## hinT, Aminoacyl-adenylate hydrolase/purine nucleoside phosphoramidase in Pseudomonas putida

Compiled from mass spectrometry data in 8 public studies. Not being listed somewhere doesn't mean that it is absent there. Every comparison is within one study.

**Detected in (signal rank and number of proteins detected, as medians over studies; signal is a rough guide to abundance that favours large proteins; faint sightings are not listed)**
* cultured cells | rank 590 of 2100 (8 studies, middle half 450 to 730)

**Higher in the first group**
* Pseudomonas putida KT2440 cells in early exponential growth | 30 mM NaF vs no NaF in PP_3125 deletion | 2-fold (n=3)

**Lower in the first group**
* engineered Pseudomonas putida KT2440 strain grown in M9 minimal medium | L-malate added to D-alanine vs D-alanine alone | 1.8-fold (n=3)